Proteins in the sarkosyl-insoluble fraction of human brain from inherited Parkinson's disease and dementia [1-415 of 2491]

Alpha-synuclein, encoded by SNCA, forms the filaments that build up in Lewy bodies. Missense mutations and extra copies of SNCA cause inherited forms of Parkinson's disease and dementia. Here, filament-rich, sarkosyl-insoluble material was extracted from the brains of people with these familial forms, dissolved and digested for mass spectrometry. The same preparations were used to solve filament structures by cryo-electron microscopy.

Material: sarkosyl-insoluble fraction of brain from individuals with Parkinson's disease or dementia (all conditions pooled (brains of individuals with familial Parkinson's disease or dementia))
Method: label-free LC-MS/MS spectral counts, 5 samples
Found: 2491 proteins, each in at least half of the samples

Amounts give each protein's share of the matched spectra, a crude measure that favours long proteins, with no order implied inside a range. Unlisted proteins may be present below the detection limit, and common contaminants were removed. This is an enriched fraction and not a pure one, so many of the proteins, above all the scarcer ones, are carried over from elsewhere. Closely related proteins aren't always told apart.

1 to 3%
Gene,Description,Known location
CNP,"2',3'-cyclic-nucleotide 3'-phosphodiesterase",membrane and melanosome
SNCA,Alpha-synuclein,cytoplasm and membrane

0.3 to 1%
Gene,Protein name,Known location
ACTB,"Actin, cytoplasmic 1",cytoplasm and cytoskeleton
ALDH6A1,"Methylmalonate-semialdehyde/malonate-semialdehyde dehydrogenase [acylating], mitochondrial",mitochondrion
ATP1A3,Sodium/potassium-transporting ATPase subunit alpha-3,cell membrane
CAMK2A,Calcium/calmodulin-dependent protein kinase type II subunit alpha,synapse and postsynaptic density
CKB,Creatine kinase B-type,cytoplasm and cytosol
CRYAB,Alpha-crystallin B chain,cytoplasm and nucleus
DNM1,Dynamin-1,cell membrane and membrane
DPYSL2,Dihydropyrimidinase-related protein 2,cytoplasm and cytosol
DYNC1H1,Cytoplasmic dynein 1 heavy chain 1,cytoplasm and cytoskeleton
ENO1,Alpha-enolase,cytoplasm and cell membrane
EPB41L1,Band 4.1-like protein 1,cytoplasm and cytoskeleton
EPB41L3,Band 4.1-like protein 3,cytoplasm and cytoskeleton
FTH1,Ferritin heavy chain,cytoplasm and lysosome
GAPDH,Glyceraldehyde-3-phosphate dehydrogenase,cytoplasm and cytosol
GFAP,Glial fibrillary acidic protein,cytoplasm
HNRNPA2B1,Heterogeneous nuclear ribonucleoproteins A2/B1,nucleus and nucleoplasm
HSP90AA1,Heat shock protein HSP 90-alpha,nucleus and cytoplasm
HSPA8,Heat shock cognate 71 kDa protein,cytoplasm and melanosome
MBP,Myelin basic protein,myelin membrane and nucleus
NEFL,Neurofilament light polypeptide,cell projection and axon
NEFM,Neurofilament medium polypeptide,cytoplasm and cytoskeleton
NSF,Vesicle-fusing ATPase,cytoplasm
PCLO,Protein piccolo,presynaptic active zone
PLEC,Plectin,cytoplasm and cytoskeleton
PRKCB,Protein kinase C beta type,cytoplasm and nucleus
PRKCG,Protein kinase C gamma type,cytoplasm and perinuclear region
QDPR,Dihydropteridine reductase,
SPTAN1,"Spectrin alpha chain, non-erythrocytic 1",cytoplasm and cytoskeleton
SPTBN1,"Spectrin beta chain, non-erythrocytic 1",cytoplasm and cytoskeleton
STXBP1,Syntaxin-binding protein 1,cytoplasm and cytosol
SUCLA2,"Succinate--CoA ligase [ADP-forming] subunit beta, mitochondrial",mitochondrion
TUBA1B,Tubulin alpha-1B chain,cytoplasm and cytoskeleton
TUBB4A,Tubulin beta-4A chain,cytoplasm and cytoskeleton
TUFM,"Elongation factor Tu, mitochondrial",mitochondrion
VDAC1,Non-selective voltage-gated ion channel VDAC1,mitochondrion and cell membrane
VDAC2,Non-selective voltage-gated ion channel VDAC2,mitochondrion and membrane
VDAC3,Non-selective voltage-gated ion channel VDAC3,mitochondrion and membrane

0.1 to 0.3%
Gene,Name,Known location
AARS1,"Alanine--tRNA ligase, cytoplasmic",cytoplasm and nucleus
ACO2,"Aconitate hydratase, mitochondrial",mitochondrion
ACTA1,"Actin, alpha skeletal muscle",cytoplasm and cytoskeleton
ACTN4,Alpha-actinin-4,nucleus and cytoplasm
AHNAK,Neuroblast differentiation-associated protein AHNAK,nucleus
ALDOA,Fructose-bisphosphate aldolase A,cytoplasm and myofibril
ALDOC,Fructose-bisphosphate aldolase C,
ANK2,Ankyrin-2,cytoplasm and cytoskeleton
ANK3,Ankyrin-3,cytoplasm and cytoskeleton
ANKS1B,Ankyrin repeat and sterile alpha motif domain-containing protein 1B,cytoplasm and nucleus
ATP1A1,Sodium/potassium-transporting ATPase subunit alpha-1,cell membrane and basolateral cell membrane
ATP2B1,Plasma membrane calcium-transporting ATPase 1,cell membrane and basolateral cell membrane
ATP5F1A,"ATP synthase F(1) complex subunit alpha, mitochondrial",mitochondrion and cell membrane
ATP6V1A,V-type proton ATPase catalytic subunit A,cytoplasm and cytosol
BASP1,Brain acid soluble protein 1,cell membrane and cell projection
BIN1,Myc box-dependent-interacting protein 1,nucleus and cytoplasm
BSN,Protein bassoon,cytoplasm and presynaptic active zone
CADPS,Calcium-dependent secretion activator 1,synapse and cytoplasmic vesicle
CAMK2B,Calcium/calmodulin-dependent protein kinase type II subunit beta,cytoplasm and cytoskeleton
CAMK2D,Calcium/calmodulin-dependent protein kinase type II subunit delta,cell membrane and sarcolemma
CAMK2G,Calcium/calmodulin-dependent protein kinase type II subunit gamma,sarcoplasmic reticulum membrane
CAMKV,CaM kinase-like vesicle-associated protein,cell membrane and cytoplasmic vesicle membrane
CAP1,Adenylyl cyclase-associated protein 1,cell membrane
CDC42BPB,Serine/threonine-protein kinase MRCK beta,cytoplasm and cell membrane
CFL1,Cofilin-1,nucleus and cytoplasm
CIT,Citron Rho-interacting kinase,cytoplasm
CLTC,Clathrin heavy chain 1,cytoplasmic vesicle membrane and membrane
CSDE1,Cold shock domain-containing protein E1,cytoplasm and stress granule
CSRP1,Cysteine and glycine-rich protein 1,nucleus
DBT,"Lipoamide acyltransferase component of branched-chain alpha-keto acid dehydrogenase complex, mitochondrial",mitochondrion
DCTN1,Dynactin subunit 1,cytoplasm and cytoskeleton
DDAH1,"N(G),N(G)-dimethylarginine dimethylaminohydrolase 1",
DLD,"Dihydrolipoyl dehydrogenase, mitochondrial",mitochondrion and nucleus
DLG2,Disks large homolog 2,cell membrane and postsynaptic density
DLG4,Disks large homolog 4,cell membrane and postsynaptic density
DLGAP1,Disks large-associated protein 1,cell membrane and postsynaptic density
DSTN,Destrin,
EEF1A1,Elongation factor 1-alpha 1,cytoplasm and nucleus
ENO2,Gamma-enolase,cytoplasm and cell membrane
FBN1,Fibrillin-1,secreted and extracellular space
FLNA,Filamin-A,cytoplasm and cell cortex
FSCN1,Fascin,cytoplasm and cytosol
GAP43,Neuromodulin,cell membrane and cell projection
GDI1,Rab GDP dissociation inhibitor alpha,cytoplasm and Golgi
GLS,"Glutaminase kidney isoform, mitochondrial",mitochondrion and cytoplasm
GLUD1,"Glutamate dehydrogenase 1, mitochondrial",mitochondrion and endoplasmic reticulum
GNAI1,Guanine nucleotide-binding protein G(i) subunit alpha-1,nucleus and cytoplasm
GNAO1,Guanine nucleotide-binding protein G(o) subunit alpha,cell membrane and membrane
GPI,Glucose-6-phosphate isomerase,cytoplasm and secreted
GRIPAP1,GRIP1-associated protein 1,early endosome membrane and recycling endosome membrane
GSN,Gelsolin,cytoplasm and cytoskeleton
HADHA,"Trifunctional enzyme subunit alpha, mitochondrial",mitochondrion
HADHB,"Trifunctional enzyme subunit beta, mitochondrial",mitochondrion and endoplasmic reticulum
HBA1,Hemoglobin subunit alpha,
HBB,Hemoglobin subunit beta,
HNRNPA1,Heterogeneous nuclear ribonucleoprotein A1,nucleus and cytoplasm
HNRNPA3,Heterogeneous nuclear ribonucleoprotein A3,nucleus
HNRNPR,Heterogeneous nuclear ribonucleoprotein R,nucleus and microsome
HNRNPU,Heterogeneous nuclear ribonucleoprotein U,nucleus and chromosome
HP,Haptoglobin,secreted
HSP90AB1,Heat shock protein HSP 90-beta,cytoplasm and melanosome
HSPA12A,Heat shock 70 kDa protein 12A,cytoplasm and nucleus
HSPA1A,Heat shock 70 kDa protein 1A,cytoplasm and nucleus
HSPA2,Heat shock-related 70 kDa protein 2,cytoplasm and cytoskeleton
HSPA9,"Stress-70 protein, mitochondrial",mitochondrion and nucleus
HSPD1,"60 kDa heat shock protein, mitochondrial",mitochondrion
IARS2,"Isoleucine--tRNA ligase, mitochondrial",mitochondrion
IDH2,"Isocitrate dehydrogenase [NADP], mitochondrial",mitochondrion
INA,Alpha-internexin,
IQSEC1,IQ motif and SEC7 domain-containing protein 1,cytoplasm and nucleus
IQSEC2,IQ motif and SEC7 domain-containing protein 2,cytoplasm
KALRN,Kalirin,cytoplasm and cytoskeleton
LARS2,"Leucine--tRNA ligase, mitochondrial",mitochondrion
LDHB,L-lactate dehydrogenase B chain,cytoplasm and mitochondrion
LONP1,"Lon protease homolog, mitochondrial",mitochondrion
LRPPRC,"Leucine-rich PPR motif-containing protein, mitochondrial",mitochondrion and nucleus
MAP1A,Microtubule-associated protein 1A,cytoplasm and cytoskeleton
MAP1B,Microtubule-associated protein 1B,cytoplasm and cytoskeleton
MAP2,Microtubule-associated protein 2,cytoplasm and cytoskeleton
MAPT,Microtubule-associated protein tau,cytoplasm and cytosol
MARCKS,Myristoylated alanine-rich C-kinase substrate,cell membrane and cytoplasm
MATR3,Matrin-3,nucleus
MDH1,"Malate dehydrogenase, cytoplasmic",cytoplasm and cytosol
MDH2,"Malate dehydrogenase, mitochondrial",mitochondrion
MVP,Major vault protein,cytoplasm and nucleus
MYH9,Myosin-9,cytoplasm and cytoskeleton
MYO1D,Unconventional myosin-Id,cytoplasm and perikaryon
MYO5A,Unconventional myosin-Va,
NAPB,Beta-soluble NSF attachment protein,membrane
NCAM1,Neural cell adhesion molecule 1,cell membrane and secreted
NCL,Nucleolin,nucleus and nucleolus
NDUFA10,"NADH dehydrogenase [ubiquinone] 1 alpha subcomplex subunit 10, mitochondrial",mitochondrion
NDUFS1,"NADH-ubiquinone oxidoreductase 75 kDa subunit, mitochondrial",mitochondrion
NNT,"NAD(P) transhydrogenase, mitochondrial",mitochondrion
OGDH,2-oxoglutarate dehydrogenase complex component E1,mitochondrion and nucleus
OGDHL,"2-oxoglutarate dehydrogenase-like, mitochondrial",mitochondrion
OPTN,Optineurin,cytoplasm and perinuclear region
OXCT1,"Succinyl-CoA:3-ketoacid coenzyme A transferase 1, mitochondrial",mitochondrion
PAFAH1B1,Platelet-activating factor acetylhydrolase IB subunit beta,cytoplasm and cytoskeleton
PC,"Pyruvate carboxylase, mitochondrial",mitochondrion
PEBP1,Phosphatidylethanolamine-binding protein 1,cytoplasm
PFKP,"ATP-dependent 6-phosphofructokinase, platelet type",cytoplasm
PFN1,Profilin-1,cytoplasm and cytoskeleton
PGK1,Phosphoglycerate kinase 1,cytoplasm and cytosol
PHPT1,14 kDa phosphohistidine phosphatase,cytoplasm
PKM,Pyruvate kinase PKM,cytoplasm and nucleus
PLP1,Myelin proteolipid protein,cell membrane and myelin membrane
PPIA,Peptidyl-prolyl cis-trans isomerase A,cytoplasm and secreted
PRDX1,Peroxiredoxin-1,cytoplasm and melanosome
PRDX5,"Peroxiredoxin-5, mitochondrial",mitochondrion and cytoplasm
PSAP,Prosaposin,lysosome and secreted
PSD3,PH and SEC7 domain-containing protein 3,cell membrane and cell projection
PTGES3,Prostaglandin E synthase 3,cytoplasm
PTK2B,Protein-tyrosine kinase 2-beta,cytoplasm and perinuclear region
RUFY3,Protein RUFY3,cytoplasm and endomembrane system
SCP2,Sterol carrier protein 2,peroxisome and cytoplasm
SCRN1,Secernin-1,cytoplasm
SEPTIN7,Septin-7,cytoplasm and chromosome
SH3GL2,Endophilin-A1,cytoplasm and membrane
SHTN1,Shootin-1,perikaryon and cell projection
SNCG,Gamma-synuclein,cytoplasm and perinuclear region
SRCIN1,SRC kinase signaling inhibitor 1,cytoplasm and cytoskeleton
STMN1,Stathmin,cytoplasm and cytoskeleton
STX1B,Syntaxin-1B,membrane and nucleus
SUCLG1,"Succinate--CoA ligase [ADP/GDP-forming] subunit alpha, mitochondrial",mitochondrion
SUCLG2,"Succinate--CoA ligase [GDP-forming] subunit beta, mitochondrial",mitochondrion
SYN1,Synapsin-1,synapse and Golgi
SYN2,Synapsin-2,synapse
SYNE1,Nesprin-1,nucleus and cytoplasm
SYNGAP1,Ras/Rap GTPase-activating protein SynGAP,
TF,Serotransferrin,secreted
THNSL1,Threonine synthase-like 1,
TKT,Transketolase,
TLN1,Talin-1,cell projection and ruffle membrane
TLN2,Talin-2,cytoplasm and cell junction
TMSB4X,Thymosin beta-4,cytoplasm and cytoskeleton
TPI1,Triosephosphate isomerase,cytoplasm
TRAF3,TNF receptor-associated factor 3,cytoplasm and endosome
TSFM,"Elongation factor Ts, mitochondrial",mitochondrion
TUBB3,Tubulin beta-3 chain,cytoplasm and cytoskeleton
TUBB4B,Tubulin beta-4B chain,cytoplasm and cytoskeleton
UBC,Polyubiquitin-C,cytoplasm and nucleus
UCHL1,Ubiquitin carboxyl-terminal hydrolase isozyme L1,cytoplasm and endoplasmic reticulum
UNC13A,Protein unc-13 homolog A,cytoplasm and cell membrane
USP5,Ubiquitin carboxyl-terminal hydrolase 5,cytoplasm and stress granule
VCAN,Versican core protein,secreted and extracellular space
VIM,Vimentin,cytoplasm and cytoskeleton
WDR1,WD repeat-containing protein 1,cytoplasm and cytoskeleton
XRCC6,X-ray repair cross-complementing protein 6,nucleus and chromosome
YWHAE,14-3-3 protein epsilon,nucleus and cytoplasm
YWHAG,14-3-3 protein gamma,cytoplasm and cytosol
YWHAH,14-3-3 protein eta,
YWHAZ,14-3-3 protein zeta/delta,cytoplasm and melanosome

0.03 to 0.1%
Gene,Name,Known location
A2M,Alpha-2-macroglobulin,secreted
ABR,Active breakpoint cluster region-related protein,cell projection and dendritic spine
ACAD9,"Complex I assembly factor ACAD9, mitochondrial",mitochondrion
ACAT1,"Acetyl-CoA acetyltransferase, mitochondrial",mitochondrion
ACOT7,Cytosolic acyl coenzyme A thioester hydrolase,cytoplasm and cytosol
ACSF2,"Medium-chain acyl-CoA ligase ACSF2, mitochondrial",mitochondrion
AFG3L2,Mitochondrial inner membrane m-AAA protease component AFG3L2,mitochondrion
AHCY,Adenosylhomocysteinase,cytoplasm and melanosome
AK1,Adenylate kinase isoenzyme 1,cytoplasm
AK5,Adenylate kinase isoenzyme 5,cytoplasm
AKAP12,A-kinase anchor protein 12,cytoplasm and cell cortex
AKR1B1,Aldo-keto reductase family 1 member B1,cytoplasm
ALDH18A1,Delta-1-pyrroline-5-carboxylate synthase,mitochondrion
ALDH2,"Aldehyde dehydrogenase, mitochondrial",mitochondrion
ALDH7A1,Alpha-aminoadipic semialdehyde dehydrogenase,cytoplasm and cytosol
ANXA6,Annexin A6,cytoplasm and melanosome
AP2B1,AP-2 complex subunit beta,cell membrane and membrane
AP2M1,AP-2 complex subunit mu,cell membrane and membrane
AP3B2,AP-3 complex subunit beta-2,cytoplasmic vesicle and clathrin-coated vesicle membrane
ARHGAP35,Rho GTPase-activating protein 35,cytoplasm and cytoskeleton
ARHGDIA,Rho GDP-dissociation inhibitor 1,cytoplasm
ATAD3A,ATPase family AAA domain-containing protein 3A,mitochondrion
ATIC,Bifunctional purine biosynthesis protein ATIC,cytoplasm and cytosol
ATP1A2,Sodium/potassium-transporting ATPase subunit alpha-2,membrane and cell membrane
ATP1B1,Sodium/potassium-transporting ATPase subunit beta-1,cell membrane and apical cell membrane
ATP2A2,Sarcoplasmic/endoplasmic reticulum calcium ATPase 2,endoplasmic reticulum and sarcoplasmic reticulum membrane
ATP2B4,Plasma membrane calcium-transporting ATPase 4,cell membrane and cell projection
ATP5F1B,"ATP synthase F(1) complex subunit beta, mitochondrial",mitochondrion
ATP5PD,"ATP synthase peripheral stalk subunit d, mitochondrial",mitochondrion
ATP6V1E1,V-type proton ATPase subunit E 1,apical cell membrane and cytoplasmic vesicle
ATP6V1H,V-type proton ATPase subunit H,cytoplasmic vesicle and clathrin-coated vesicle membrane
BCAS1,Breast carcinoma-amplified sequence 1,cytoplasm
CA2,Carbonic anhydrase 2,cytoplasm and cell membrane
CAMK1D,Calcium/calmodulin-dependent protein kinase type 1D,cytoplasm and nucleus
CAP2,Adenylyl cyclase-associated protein 2,cell membrane
CASKIN1,Caskin-1,cytoplasm
CBR1,Carbonyl reductase [NADPH] 1,cytoplasm
CCT5,T-complex protein 1 subunit epsilon,cytoplasm and cytoskeleton
CCT8,T-complex protein 1 subunit theta,cytoplasm and cytoskeleton
CEND1,Cell cycle exit and neuronal differentiation protein 1,membrane
CFL2,Cofilin-2,nucleus and cytoplasm
CHDH,"Choline dehydrogenase, mitochondrial",mitochondrion
CLTB,Clathrin light chain B,cytoplasmic vesicle membrane and membrane
CLU,Clusterin,secreted and cytoplasm
CMPK1,UMP-CMP kinase,nucleus and cytoplasm
CNDP2,Cytosolic non-specific dipeptidase,cytoplasm
CNTN1,Contactin-1,cell membrane
COL6A3,Collagen alpha-3(VI) chain,secreted and extracellular space
CORO1A,Coronin-1A,cytoplasm and cytoskeleton
COX5B,"Cytochrome c oxidase subunit 5B, mitochondrial",mitochondrion
CPT2,"Carnitine O-palmitoyltransferase 2, mitochondrial",mitochondrion
CRMP1,Dihydropyrimidinase-related protein 1,cytoplasm and cytoskeleton
CRYM,Ketimine reductase mu-crystallin,cytoplasm
CTNNA2,Catenin alpha-2,cell membrane and cytoplasm
CTSD,Cathepsin D,lysosome and melanosome
CTTN,Src substrate cortactin,cytoplasm and cytoskeleton
CYCS,Cytochrome c,mitochondrion
DBI,Acyl-CoA-binding protein,endoplasmic reticulum and Golgi
DCLK1,Serine/threonine-protein kinase DCLK1,
DDX1,ATP-dependent RNA helicase DDX1,nucleus and cytoplasm
DDX5,Probable ATP-dependent RNA helicase DDX5,nucleus and nucleolus
DGKB,Diacylglycerol kinase beta,postsynaptic cell membrane and cell membrane
DHX9,ATP-dependent RNA helicase A,nucleus and nucleoplasm
DLAT,"Dihydrolipoyllysine-residue acetyltransferase component of pyruvate dehydrogenase complex, mitochondrial",mitochondrion
DNM3,Dynamin-3,cytoplasm and cytoskeleton
DPYSL3,Dihydropyrimidinase-related protein 3,cytoplasm and cell projection
DPYSL4,Dihydropyrimidinase-related protein 4,cytoplasm
DPYSL5,Dihydropyrimidinase-related protein 5,cytoplasm
ECHS1,"Enoyl-CoA hydratase, mitochondrial",mitochondrion
EEA1,Early endosome antigen 1,cytoplasm and early endosome membrane
EEF1A2,Elongation factor 1-alpha 2,endoplasmic reticulum
EEF2,Elongation factor 2,cytoplasm and nucleus
EIF5A,Eukaryotic translation initiation factor 5A-1,cytoplasm and nucleus
EPB41L2,Band 4.1-like protein 2,cytoplasm and cytoskeleton
ERC2,ERC protein 2,cytoplasm and synapse
ESD,S-formylglutathione hydrolase,cytoplasm and cytoplasmic vesicle
FABP3,"Fatty acid-binding protein, heart",cytoplasm
FASN,Fatty acid synthase,cytoplasm and melanosome
FGA,Fibrinogen alpha chain,secreted
FGB,Fibrinogen beta chain,secreted
FGG,Fibrinogen gamma chain,secreted
FHL1,Four and a half LIM domains protein 1,cytoplasm and nucleus
FKBP4,Peptidyl-prolyl cis-trans isomerase FKBP4,cytoplasm and cytosol
FLNB,Filamin-B,cytoplasm and cell cortex
FLOT1,Flotillin-1,cell membrane and endosome
FLOT2,Flotillin-2,cell membrane and membrane
FMNL2,Formin-like protein 2,cytoplasm
FTL,Ferritin light chain,cytoplasmic vesicle and autophagosome
GATD3,"Glutamine amidotransferase-like class 1 domain-containing protein 3, mitochondrial",mitochondrion
GDI2,Rab GDP dissociation inhibitor beta,cytoplasm and membrane
GLUL,Glutamine synthetase,cytoplasm and cytosol
GNB1,Guanine nucleotide-binding protein G(I)/G(S)/G(T) subunit beta-1,
GOT1,"Aspartate aminotransferase, cytoplasmic",cytoplasm
GOT2,"Aspartate aminotransferase, mitochondrial",mitochondrion and cell membrane
GRIN2B,"Glutamate receptor ionotropic, NMDA 2B",cell membrane and postsynaptic cell membrane
GRPEL1,"GrpE protein homolog 1, mitochondrial",mitochondrion
GUF1,"Translation factor GUF1, mitochondrial",mitochondrion
H1-4,Histone H1.4,nucleus and chromosome
H4C1,Histone H4,nucleus and chromosome
HDLBP,Vigilin,cytoplasm and nucleus
HK1,Hexokinase-1,mitochondrion and cytoplasm
HNRNPDL,Heterogeneous nuclear ribonucleoprotein D-like,nucleus and cytoplasm
HNRNPH1,Heterogeneous nuclear ribonucleoprotein H,nucleus and nucleoplasm
HNRNPK,Heterogeneous nuclear ribonucleoprotein K,cytoplasm and nucleus
HNRNPL,Heterogeneous nuclear ribonucleoprotein L,nucleus and nucleoplasm
HNRNPM,Heterogeneous nuclear ribonucleoprotein M,nucleus and nucleolus
HNRNPUL2,Heterogeneous nuclear ribonucleoprotein U-like protein 2,nucleus
HOMER1,Homer protein homolog 1,cytoplasm and postsynaptic density
HSD17B4,Peroxisomal multifunctional enzyme type 2,peroxisome
HSDL2,Hydroxysteroid dehydrogenase-like protein 2,peroxisome and mitochondrion
HSPA4,Heat shock 70 kDa protein 4,cytoplasm
HSPA5,Endoplasmic reticulum chaperone BiP,endoplasmic reticulum and melanosome
HSPE1,"10 kDa heat shock protein, mitochondrial",mitochondrion
HSPH1,Heat shock protein 105 kDa,cytoplasm
IDH3A,"Isocitrate dehydrogenase [NAD] subunit alpha, mitochondrial",mitochondrion
IDH3G,"Isocitrate dehydrogenase [NAD] subunit gamma, mitochondrial",mitochondrion
ITSN1,Intersectin-1,endomembrane system and synapse
KHDRBS1,"KH domain-containing, RNA-binding, signal transduction-associated protein 1",nucleus and cytoplasm
KIAA1217,Sickle tail protein homolog,cytoplasm and cytoskeleton
KIF21A,Kinesin-like protein KIF21A,cytoplasm and cytoskeleton
KIF5B,Kinesin-1 heavy chain,cytoplasm and cytoskeleton
LAMC1,Laminin subunit gamma-1,secreted and extracellular space
LAP3,Cytosol aminopeptidase,cytoplasm
LASP1,LIM and SH3 domain protein 1,cytoplasm and cell cortex
LDHA,L-lactate dehydrogenase A chain,cytoplasm
LMNA,Prelamin-A/C,nucleus and nucleoplasm
LRRC7,Leucine-rich repeat-containing protein 7,cytoplasm and postsynaptic density
LSAMP,Limbic system-associated membrane protein,cell membrane
LSM4,U6 snRNA-associated Sm-like protein LSm4,nucleus
MAP4,Microtubule-associated protein 4,cytoplasm and cytoskeleton
MAPRE2,Microtubule-associated protein RP/EB family member 2,cytoplasm and cytoskeleton
MCCC1,"Methylcrotonoyl-CoA carboxylase subunit alpha, mitochondrial",mitochondrion
MCCC2,"Methylcrotonoyl-CoA carboxylase beta chain, mitochondrial",mitochondrion
MINK1,Misshapen-like kinase 1,cytoplasm and postsynaptic density
MMUT,"Methylmalonyl-CoA mutase, mitochondrial",mitochondrion and cytoplasm
MPP2,MAGUK p55 subfamily member 2,cytoplasm and cytoskeleton
MSN,Moesin,cell membrane and cytoplasm
MTHFD1L,"Monofunctional C1-tetrahydrofolate synthase, mitochondrial",mitochondrion
MYH10,Myosin-10,cell projection and lamellipodium
NAMPT,Nicotinamide phosphoribosyltransferase,nucleus and cytoplasm
NFASC,Neurofascin,cell membrane and cell junction
NONO,Non-POU domain-containing octamer-binding protein,nucleus and nucleolus
NPEPPS,Puromycin-sensitive aminopeptidase,cytoplasm and cytosol
NRAS,GTPase NRas,cell membrane and Golgi
OGT,UDP-N-acetylglucosamine--peptide N-acetylglucosaminyltransferase 110 kDa subunit,nucleus and cytoplasm
OTUB1,Ubiquitin thioesterase OTUB1,cytoplasm
OXR1,Oxidation resistance protein 1,mitochondrion
P0DOX5,Immunoglobulin gamma-1 heavy chain,secreted and cell membrane
PACSIN1,Protein kinase C and casein kinase substrate in neurons protein 1,cytoplasm and cell projection
PALM,Paralemmin-1,cell membrane and cell projection
PARK7,Parkinson disease protein 7,cell membrane and cytoplasm
PARP1,Poly [ADP-ribose] polymerase 1,chromosome and nucleus
PARP4,Protein mono-ADP-ribosyltransferase PARP4,cytoplasm and nucleus
PDHB,"Pyruvate dehydrogenase E1 component subunit beta, mitochondrial",mitochondrion
PDIA3,Protein disulfide-isomerase A3,endoplasmic reticulum and melanosome
PEA15,Astrocytic phosphoprotein PEA-15,cytoplasm
PFKL,"ATP-dependent 6-phosphofructokinase, liver type",cytoplasm
PGAM1,Phosphoglycerate mutase 1,
PHGDH,D-3-phosphoglycerate dehydrogenase,
PIN1,Peptidyl-prolyl cis-trans isomerase NIMA-interacting 1,nucleus and cytoplasm
PIP4K2B,Phosphatidylinositol 5-phosphate 4-kinase type-2 beta,endoplasmic reticulum and cell membrane
PIP5K1C,Phosphatidylinositol 4-phosphate 5-kinase type-1 gamma,cell membrane and endomembrane system
PITRM1,"Presequence protease, mitochondrial",mitochondrion
PLS3,Plastin-3,cytoplasm
PMP2,Myelin P2 protein,cytoplasm
PNPT1,"Polyribonucleotide nucleotidyltransferase 1, mitochondrial",cytoplasm and mitochondrion
PPIF,"Peptidyl-prolyl cis-trans isomerase F, mitochondrial",mitochondrion
PRDX2,Peroxiredoxin-2,cytoplasm
PRKCA,Protein kinase C alpha type,cytoplasm and cell membrane
PRKCE,Protein kinase C epsilon type,cytoplasm and cytoskeleton
PSAT1,Phosphoserine aminotransferase,
PTPRZ1,Receptor-type tyrosine-protein phosphatase zeta,cell membrane and secreted
PYGB,"Glycogen phosphorylase, brain form",
RAB14,Ras-related protein Rab-14,recycling endosome and early endosome membrane
RAB1A,Ras-related protein Rab-1A,Golgi and endoplasmic reticulum
RAB2A,Ras-related protein Rab-2A,endoplasmic reticulum and melanosome
RAB3A,Ras-related protein Rab-3A,cytoplasm and cytosol
RAB7A,Ras-related protein Rab-7a,cytoplasmic vesicle and phagosome membrane
RABEP1,Rab GTPase-binding effector protein 1,cytoplasm and early endosome
RAC1,Ras-related C3 botulinum toxin substrate 1,cell membrane and melanosome
RAN,GTP-binding nuclear protein Ran,nucleus and cytoplasm
RAP1GAP,Rap1 GTPase-activating protein 1,Golgi
RAPGEF4,Rap guanine nucleotide exchange factor 4,cytoplasm and membrane
RDX,Radixin,cell membrane and cytoplasm
ROCK2,Rho-associated protein kinase 2,cytoplasm and cell membrane
RPH3A,Rabphilin-3A,cytoplasmic vesicle and secretory vesicle
SDHA,"Succinate dehydrogenase [ubiquinone] flavoprotein subunit, mitochondrial",mitochondrion
SEPTIN11,Septin-11,cytoplasm and cytoskeleton
SEPTIN3,Neuronal-specific septin-3,cytoplasm and cytoskeleton
SEPTIN5,Septin-5,cytoplasm and cytoskeleton
SEPTIN8,Septin-8,cytoplasm and cytoskeleton
SEPTIN9,Septin-9,cytoplasm and cytoskeleton
SHANK1,SH3 and multiple ankyrin repeat domains protein 1,cytoplasm and postsynaptic density
SHANK2,SH3 and multiple ankyrin repeat domains protein 2,apical cell membrane and cytoplasm
SHANK3,SH3 and multiple ankyrin repeat domains protein 3,cytoplasm and postsynaptic density
SLC12A5,Solute carrier family 12 member 5,cell membrane and cell projection
SLC1A2,Excitatory amino acid transporter 2,cell membrane
SLC25A4,ADP/ATP translocase 1,mitochondrion and membrane
SNX27,Sorting nexin-27,early endosome membrane and cytoplasm
SOD1,Superoxide dismutase [Cu-Zn],cytoplasm and nucleus
SOD2,"Superoxide dismutase [Mn], mitochondrial",mitochondrion
SPTBN4,"Spectrin beta chain, non-erythrocytic 4",cytoplasm and cytoskeleton
STAT1,Signal transducer and activator of transcription 1-alpha/beta,cytoplasm and nucleus
STIP1,Stress-induced-phosphoprotein 1,cytoplasm and nucleus
STRAP,Serine-threonine kinase receptor-associated protein,cytoplasm and nucleus
STX1A,Syntaxin-1A,cytoplasmic vesicle and secretory vesicle
SUGT1,Protein SGT1 homolog,cytoplasm and nucleus
SYP,Synaptophysin,cytoplasmic vesicle and secretory vesicle
SYT1,Synaptotagmin-1,cytoplasmic vesicle and secretory vesicle membrane
TGM2,Protein-glutamine gamma-glutamyltransferase 2,cytoplasm and cytosol
TIMM44,Mitochondrial import inner membrane translocase subunit TIM44,mitochondrion
TPM3,Tropomyosin alpha-3 chain,cytoplasm and cytoskeleton
TPPP,Tubulin polymerization-promoting protein,Golgi and cytoplasm
TRIO,Triple functional domain protein,cytoplasm and cell projection
TUBA4A,Tubulin alpha-4A chain,cytoplasm and cytoskeleton
TUBB2A,Tubulin beta-2A chain,cytoplasm and cytoskeleton
TXNRD2,"Thioredoxin reductase 2, mitochondrial",mitochondrion
UBA1,Ubiquitin-like modifier-activating enzyme 1,cytoplasm and mitochondrion
VCP,Transitional endoplasmic reticulum ATPase,cytoplasm and cytosol
VWA8,von Willebrand factor A domain-containing protein 8,mitochondrion and peroxisome
XRCC5,X-ray repair cross-complementing protein 5,nucleus and nucleolus
YWHAB,14-3-3 protein beta/alpha,cytoplasm and melanosome
YWHAQ,14-3-3 protein theta,cytoplasm

Alpha-synuclein ranks among the most abundant proteins, as expected for a filament-enriched preparation. The fraction is crude: myelin proteins (CNP, MBP), neurofilaments, GFAP, tubulins, spectrins and mitochondrial VDAC channels are also prominent, alongside ferritin heavy chain, alpha-crystallin B and polyubiquitin.